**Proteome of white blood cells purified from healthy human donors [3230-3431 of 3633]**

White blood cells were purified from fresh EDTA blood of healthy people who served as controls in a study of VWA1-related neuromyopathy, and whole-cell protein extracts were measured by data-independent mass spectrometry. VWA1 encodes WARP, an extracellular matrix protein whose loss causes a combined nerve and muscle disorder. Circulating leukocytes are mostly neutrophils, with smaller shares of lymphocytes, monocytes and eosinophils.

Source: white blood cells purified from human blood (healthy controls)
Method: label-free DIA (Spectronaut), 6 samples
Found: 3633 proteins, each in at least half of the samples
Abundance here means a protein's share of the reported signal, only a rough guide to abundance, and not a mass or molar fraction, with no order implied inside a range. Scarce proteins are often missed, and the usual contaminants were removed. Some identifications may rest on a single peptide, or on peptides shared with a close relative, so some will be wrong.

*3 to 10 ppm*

| symbol | name |
| --- | --- |
| AASDHPPT | L-aminoadipate-semialdehyde dehydrogenase-phosphopantetheinyl transferase |
| ABCD1 | ATP-binding cassette sub-family D member 1 |
| ACP3 | Prostatic acid phosphatase |
| ADCY7 | Adenylate cyclase type 7 |
| AGPAT5 | 1-acyl-sn-glycerol-3-phosphate acyltransferase epsilon |
| ALG6 | Dolichyl pyrophosphate Man9GlcNAc2 alpha-1,3-glucosyltransferase |
| ANGPT1 | Angiopoietin-1 |
| AP4B1 | AP-4 complex subunit beta-1 |
| APOA2 | Apolipoprotein A-II |
| ARFGEF2 | Brefeldin A-inhibited guanine nucleotide-exchange protein 2 |
| ARIH2 | E3 ubiquitin-protein ligase ARIH2 |
| ASF1A | Histone chaperone ASF1A |
| ASPH | Aspartyl/asparaginyl beta-hydroxylase |
| ATXN10 | Ataxin-10 |
| BABAM2 | BRISC and BRCA1-A complex member 2 |
| BAG5 | BAG family molecular chaperone regulator 5 |
| BYSL | Bystin |
| C1QB | Complement C1q subcomponent subunit B |
| C9 | Complement component C9 |
| CALCOCO2 | Calcium-binding and coiled-coil domain-containing protein 2 |
| CARMIL1 | F-actin-uncapping protein LRRC16A |
| CCDC91 | Coiled-coil domain-containing protein 91 |
| CDC40 | Pre-mRNA-processing factor 17 |
| CFAP20 | Cilia- and flagella-associated protein 20 |
| CGAS | Cyclic GMP-AMP synthase |
| CHID1 | Chitinase domain-containing protein 1 |
| CHMP4A | Charged multivesicular body protein 4a |
| CHMP5 | Charged multivesicular body protein 5 |
| CHORDC1 | Cysteine and histidine-rich domain-containing protein 1 |
| CHSY1 | Chondroitin sulfate synthase 1 |
| CLASP2 | CLIP-associating protein 2 |
| CMPK2 | UMP-CMP kinase 2, mitochondrial |
| CNOT9 | CCR4-NOT transcription complex subunit 9 |
| COPS6 | COP9 signalosome complex subunit 6 |
| COQ5 | 2-methoxy-6-polyprenyl-1,4-benzoquinol methylase, mitochondrial |
| CRISP3 | Cysteine-rich secretory protein 3 |
| CSTF2T | Cleavage stimulation factor subunit 2 tau variant |
| CTNND1 | Catenin delta-1 |
| CXCR4 | C-X-C chemokine receptor type 4 |
| DCTD | Deoxycytidylate deaminase |
| DDX60 | Probable ATP-dependent RNA helicase DDX60 |
| DGLUCY | D-glutamate cyclase, mitochondrial |
| DIDO1 | Death-inducer obliterator 1 |
| DIS3 | Exosome complex exonuclease RRP44 |
| DNAJC2 | DnaJ homolog subfamily C member 2 |
| DNPEP | Aspartyl aminopeptidase |
| DTX3L | E3 ubiquitin-protein ligase DTX3L |
| ECI2 | Enoyl-CoA delta isomerase 2 |
| EHHADH | Peroxisomal bifunctional enzyme |
| EIF2B4 | Translation initiation factor eIF2B subunit delta |
| EPB41L3 | Band 4.1-like protein 3 |
| EPB42 | Protein 4.2 |
| FAHD1 | Oxaloacetate tautomerase FAHD1, mitochondrial |
| FCSK | L-fucose kinase |
| FNBP1L | Formin-binding protein 1-like |
| FTO | Alpha-ketoglutarate-dependent dioxygenase FTO |
| FUNDC1 | FUN14 domain-containing protein 1 |
| G3BP1 | Ras GTPase-activating protein-binding protein 1 |
| GADD45GIP1 | Large ribosomal subunit protein mL64 |
| GATM | Glycine amidinotransferase, mitochondrial |
| GBP5 | Guanylate-binding protein 5 |
| GLUL | Glutamine synthetase |
| GPR89A/GPR89B | Golgi pH regulator A |
| GRAP | GRB2-related adapter protein |
| GRPEL1 | GrpE protein homolog 1, mitochondrial |
| GRWD1 | Glutamate-rich WD repeat-containing protein 1 |
| GTPBP4 | GTP-binding protein 4 |
| HDDC3 | Guanosine-3',5'-bis(diphosphate) 3'-pyrophosphohydrolase MESH1 |
| HINT2 | Adenosine 5'-monophosphoramidase HINT2 |
| HIP1R | Huntingtin-interacting protein 1-related protein |
| HLA-DPA1 | HLA class II histocompatibility antigen, DP alpha 1 chain |
| HLA-DQA1 | HLA class II histocompatibility antigen, DQ alpha 1 chain |
| HLA-F | HLA class I histocompatibility antigen, alpha chain F |
| HNRNPDL | Heterogeneous nuclear ribonucleoprotein D-like |
| HNRNPLL | Heterogeneous nuclear ribonucleoprotein L-like |
| HPS1 | BLOC-3 complex member HPS1 |
| HTRA2 | Serine protease HTRA2, mitochondrial |
| ICAM1 | Intercellular adhesion molecule 1 |
| IFITM1/IFITM3/IFITM2 | Interferon-induced transmembrane protein 1 |
| IFT25 | Intraflagellar transport protein 25 homolog |
| KAT7 | Histone acetyltransferase KAT7 |
| KLC4 | Kinesin light chain 4 |
| KPNA3 | Importin subunit alpha-4 |
| KPNA6 | Importin subunit alpha-7 |
| LAMA4 | Laminin subunit alpha-4 |
| LBP | Lipopolysaccharide-binding protein |
| LCMT1 | Leucine carboxyl methyltransferase 1 |
| LDLRAP1 | Low density lipoprotein receptor adapter protein 1 |
| LPCAT1 | Lysophosphatidylcholine acyltransferase 1 |
| LRRC40 | Leucine-rich repeat-containing protein 40 |
| LRRC59 | Leucine-rich repeat-containing protein 59 |
| LYST | Lysosomal-trafficking regulator |
| MAP4K1 | Mitogen-activated protein kinase kinase kinase kinase 1 |
| MITF/TFEB | Microphthalmia-associated transcription factor |
| MOGS | Mannosyl-oligosaccharide glucosidase |
| MRPS16 | Small ribosomal subunit protein bS16m |
| MRPS27 | Small ribosomal subunit protein mS27 |
| MRPS28 | Small ribosomal subunit protein bS1m |
| MTHFS | 5-formyltetrahydrofolate cyclo-ligase |
| MTREX | Exosome RNA helicase MTR4 |
| MYBBP1A | Myb-binding protein 1A |
| NAT1 | Arylamine N-acetyltransferase 1 |
| NAT10 | RNA cytidine acetyltransferase |
| NDUFS6 | NADH dehydrogenase [ubiquinone] iron-sulfur protein 6, mitochondrial |
| NIBAN2 | Protein Niban 2 |
| NIPBL | Nipped-B-like protein |
| NMNAT1 | Nicotinamide/nicotinic acid mononucleotide adenylyltransferase 1 |
| NOC2L | Nucleolar complex protein 2 homolog |
| NUDT19 | Acyl-coenzyme A diphosphatase NUDT19 |
| NUDT2 | Bis(5'-nucleosyl)-tetraphosphatase [asymmetrical] |
| NUDT4B/NUDT4 | Diphosphoinositol polyphosphate phosphohydrolase NUDT4B |
| NUP88 | Nuclear pore complex protein Nup88 |
| OASL | 2'-5'-oligoadenylate synthase-like protein |
| OPTN | Optineurin |
| OSBPL11/OSBPL10 | Oxysterol-binding protein-related protein 11 |
| OSBPL9 | Oxysterol-binding protein-related protein 9 |
| PARP14 | Protein mono-ADP-ribosyltransferase PARP14 |
| PATL1 | Protein PAT1 homolog 1 |
| PDGFA | Platelet-derived growth factor subunit A |
| PDXDC1 | Pyridoxal-dependent decarboxylase domain-containing protein 1 |
| PES1 | Pescadillo homolog |
| PEX11B | Peroxisomal membrane protein 11B |
| PHIP | PH-interacting protein |
| PHPT1 | 14 kDa phosphohistidine phosphatase |
| PLEKHA2 | Pleckstrin homology domain-containing family A member 2 |
| POGLUT3 | Protein O-glucosyltransferase 3 |
| POGZ | Pogo transposable element with ZNF domain |
| POLR2C | DNA-directed RNA polymerase II subunit RPB3 |
| PON1 | Serum paraoxonase/arylesterase 1 |
| POU2F1 | POU domain, class 2, transcription factor 1 |
| PPWD1 | Peptidylprolyl isomerase domain and WD repeat-containing protein 1 |
| PREB | Guanine nucleotide-exchange factor SEC12 |
| PRPF3 | U4/U6 small nuclear ribonucleoprotein Prp3 |
| PRRC2A | Protein PRRC2A |
| PTGR2 | Prostaglandin reductase 2 |
| PVALB | Parvalbumin alpha |
| PXK | PX domain-containing protein kinase-like protein |
| RABGEF1 | Rab5 GDP/GTP exchange factor |
| RASSF3 | Ras association domain-containing protein 3 |
| RBM15 | RNA-binding protein 15 |
| RBX1 | E3 ubiquitin-protein ligase RBX1 |
| RFC2 | Replication factor C subunit 2 |
| RFT1 | Man(5)GlcNAc(2)-PP-dolichol translocation protein RFT1 |
| RGS14 | Regulator of G-protein signaling 14 |
| RMDN3 | Regulator of microtubule dynamics protein 3 |
| RPF2 | Ribosome production factor 2 homolog |
| RPS6KA4 | Ribosomal protein S6 kinase alpha-4 |
| SAE1 | SUMO-activating enzyme subunit 1 |
| SARS2 | Serine--tRNA ligase, mitochondrial |
| SART1 | U4/U6.U5 tri-snRNP-associated protein 1 |
| SCAF1 | Splicing factor, arginine/serine-rich 19 |
| SCRN3 | Secernin-3 |
| SEC13 | Protein SEC13 homolog |
| SEC24D | Protein transport protein Sec24D |
| SELENOH | Selenoprotein H |
| SERINC1 | Serine incorporator 1 |
| SERPIND1 | Heparin cofactor 2 |
| SETD3 | Actin-histidine N-methyltransferase |
| SLC2A1 | Solute carrier family 2, facilitated glucose transporter member 1 |
| SLC9A9 | Sodium/hydrogen exchanger 9 |
| SPTA1 | Spectrin alpha chain, erythrocytic 1 |
| SSR4 | Translocon-associated protein subunit delta |
| ST6GAL1 | Beta-galactoside alpha-2,6-sialyltransferase 1 |
| STAMBP | STAM-binding protein |
| STK17B | Serine/threonine-protein kinase 17B |
| STX10 | Syntaxin-10 |
| TBC1D2 | TBC1 domain family member 2A |
| TBC1D24 | TBC1 domain family member 24 |
| TCOF1 | Treacle protein |
| TFRC | Transferrin receptor protein 1 |
| TGFBI | Transforming growth factor-beta-induced protein ig-h3 |
| THOC1 | THO complex subunit 1 |
| THOC7 | THO complex subunit 7 |
| TIMM10 | Mitochondrial import inner membrane translocase subunit Tim10 |
| TIMM50 | Mitochondrial import inner membrane translocase subunit TIM50 |
| TLR2 | Toll-like receptor 2 |
| TMEM258 | Dolichyl-diphosphooligosaccharide--protein glycosyltransferase subunit TMEM258 |
| TNPO2 | Transportin-2 |
| TNS1 | Tensin-1 |
| TPCN1 | Two pore channel protein 1 |
| TRAC | T cell receptor alpha chain constant |
| TRAPPC1 | Trafficking protein particle complex subunit 1 |
| TRAPPC10 | Trafficking protein particle complex subunit 10 |
| TRMT10C | tRNA methyltransferase 10 homolog C |
| TTYH3 | Protein tweety homolog 3 |
| TUBGCP2 | Gamma-tubulin complex component 2 |
| UBE3A | Ubiquitin-protein ligase E3A |
| UBQLN2 | Ubiquilin-2 |
| UBXN4 | UBX domain-containing protein 4 |
| UFM1 | Ubiquitin-fold modifier 1 |
| UGDH | UDP-glucose 6-dehydrogenase |
| UXS1 | UDP-glucuronic acid decarboxylase 1 |
| VAC14 | Protein VAC14 homolog |
| VAMP2 | Vesicle-associated membrane protein 2 |
| VPS45 | Vacuolar protein sorting-associated protein 45 |
| VPS53 | Vacuolar protein sorting-associated protein 53 homolog |
| WDR36 | WD repeat-containing protein 36 |
| WDR7 | WD repeat-containing protein 7 |
| XRCC1 | DNA repair protein XRCC1 |
| YY1 | Transcriptional repressor protein YY1 |
| ZNF326 | DBIRD complex subunit ZNF326 |
| ZW10 | Centromere/kinetochore protein zw10 homolog |